ANXA6 (Annexin) in Felis catus [A0ABI7Y8N5]

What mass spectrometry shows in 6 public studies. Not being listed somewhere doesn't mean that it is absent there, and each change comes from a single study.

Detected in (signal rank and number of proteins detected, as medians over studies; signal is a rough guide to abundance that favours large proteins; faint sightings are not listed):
- renal cortex: #67 of 2600 (1 study)
- renal medulla: #78 of 2400 (1 study)
- oocytes: #120 of 3200 (1 study)
- brain: #82 of 1300 (1 study)
- heart: #120 of 530 (1 study)
- skeletal muscle: #310 of 2100 (1 study)
- adipose tissue: #230 of 350 (1 study)
- connective tissue: #650 of 1800 (1 study)

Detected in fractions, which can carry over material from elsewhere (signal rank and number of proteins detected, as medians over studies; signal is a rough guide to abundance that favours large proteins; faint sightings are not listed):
- kidney, amyloid fibril extract: #97 of 390 (1 study)